== PC 14:0_20:2 ==

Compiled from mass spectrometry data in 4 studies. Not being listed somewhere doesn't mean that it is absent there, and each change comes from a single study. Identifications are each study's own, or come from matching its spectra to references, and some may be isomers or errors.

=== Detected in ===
MCF-7 cells (Homo sapiens) [1 study]
T-47D cells (Homo sapiens) [1 study]
A549 cells (Homo sapiens) [1 study]
bone marrow-derived macrophages (Mus musculus) [1 study]
white adipose tissue (Myotis lucifugus) [1 study]

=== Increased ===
bone marrow-derived macrophages from male C57BL/6J mice | TLR9 ligand (48 h) vs untreated | quantified only in TLR9 (n=4)
bone marrow-derived macrophages from male C57BL/6J mice | TLR2 ligand (48 h) vs no ligand, both preloaded with acetylated LDL | 1.9× (n=4)
bone marrow-derived macrophages from male C57BL/6J mice | TLR7 ligand (48 h) vs no ligand, both preloaded with acetylated LDL | 1.9× (n=4)
bone marrow-derived macrophages from male C57BL/6J mice | TLR9 ligand (48 h) vs no ligand, both preloaded with acetylated LDL | 3.2× (n=4)
bone marrow-derived macrophages differentiated in culture from C57BL/6J mice | TLR3 ligand (24 h) vs untreated | 2.1× (n=4)
bone marrow-derived macrophages differentiated in culture from C57BL/6J mice | TLR4 ligand (24 h) vs untreated | 1.5× (n=4)
bone marrow-derived macrophages differentiated in culture from C57BL/6J mice | TLR2 ligand (48 h) vs untreated | 1.7× (n=4)
bone marrow-derived macrophages differentiated in culture from C57BL/6J mice | TLR3 ligand (48 h) vs untreated | 2.2× (n=4); this study has 3 more such comparisons
bone marrow-derived macrophages from C57BL/6J mice | TLR4 ligand (48 h) vs untreated, in MyD88 knockout | 2.8× (n=4)

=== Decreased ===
human A549 lung cancer cells with doxycycline-inducible NRF2 shRNA and rescue construct | full-length NRF2 vs luciferase construct, both with doxycycline | 1.6× (n=4)